# DNAJA2 DnaJ homolog subfamily A member 2, Bos taurus [Q2HJ94]

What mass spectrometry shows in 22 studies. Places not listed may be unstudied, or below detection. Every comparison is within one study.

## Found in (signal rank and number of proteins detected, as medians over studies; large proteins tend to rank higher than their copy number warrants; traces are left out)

* 8-12 cell embryo [#500 of 1600 (1 study)]
* arcuate nucleus [#850 of 4300 (1 study)]
* MDBK cells (Bos taurus with Caprine alphaherpesvirus 1) [#730 of 3100 (1 study)]
* 4-6 cell embryo [#540 of 1600 (1 study)]
* MDBK cells [#800 of 3100 (1 study)]
* rumen epithelium [#880 of 3000 (1 study)]
* oocytes [#470 of 840 (1 study)]
* testis [#1100 of 4400 (1 study)]
* myoblasts [#1200 of 4800 (1 study)]
* milk somatic cells [#680 of 1500 (1 study)]
* embryo [#730 of 1700 (1 study)]
* granulosa cells [#1100 of 4100 (1 study)]
* blastocyst [#920 of 2200 (2 studies, 780 to 1100)]
* peripheral blood lymphocytes [#880 of 1900 (1 study)]
* anterior pituitary [#1400 of 3800 (1 study)]
* kidney [#1600 of 5200 (1 study)]
* cerebral cortex [#810 of 1200 (1 study)]
* endometrial epithelial cells [#1000 of 1700 (1 study)]
* soft palate epithelial cells (Bos taurus with Foot-and-mouth disease virus) [#1300 of 2400 (1 study)]
* sperm [#1300 of 2500 (1 study)]
* cumulus cells [#1300 of 2100 (1 study)]
* submandibular gland [#1700 of 3100 (1 study)]

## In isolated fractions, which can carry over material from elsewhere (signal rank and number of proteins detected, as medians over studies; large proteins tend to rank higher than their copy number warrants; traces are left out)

* oviduct, decellularized extracellular matrix [#540 of 2500 (1 study)]
* endometrium, decellularized extracellular matrix [#550 of 1900 (1 study)]
* rod outer segments, membranes [#750 of 2900 (1 study)]

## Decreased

* primary bovine myoblast lines derived from skeletal muscle and expanded in culture; conventional differentiation medium vs undifferentiated myoblasts in myoblast medium: 1.7× (n=2)